**Gallus gallus Uncharacterized protein (SFXN4)**

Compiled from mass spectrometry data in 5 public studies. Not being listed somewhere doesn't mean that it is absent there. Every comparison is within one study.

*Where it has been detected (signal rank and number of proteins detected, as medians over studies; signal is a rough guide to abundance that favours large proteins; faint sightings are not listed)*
  liver; no. 2600 of 5300 (1 study)
  chondrogenic micromass culture; no. 2800 of 5900 (1 study)
  DT40 cells; no. 3200 of 6100 (1 study)
  midbrain; no. 3500 of 5800 (1 study)

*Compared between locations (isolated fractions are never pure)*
  Gallus gallus embryo cells | migrasomes (trypsin) vs cell body | 2x higher (n=2)